**rufy3 (RUN and FYVE domain-containing 3) in Danio rerio**

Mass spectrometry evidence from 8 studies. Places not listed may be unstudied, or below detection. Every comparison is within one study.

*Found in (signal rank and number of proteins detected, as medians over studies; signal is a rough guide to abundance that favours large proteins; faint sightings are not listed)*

  tectum and habenula — rank 490 of 720 (1 study)
  larva — rank 1700 of 6000 (1 study)
  embryo — rank 1800 of 4600 (2 studies, 950 to 2700)
  eye — rank 1700 of 2700 (1 study)
  larval trunk — rank 2500 of 5700 (1 study)
  atrium — rank 3300 of 5300 (1 study)
  PAC2 cells — rank 4000 of 6400 (1 study)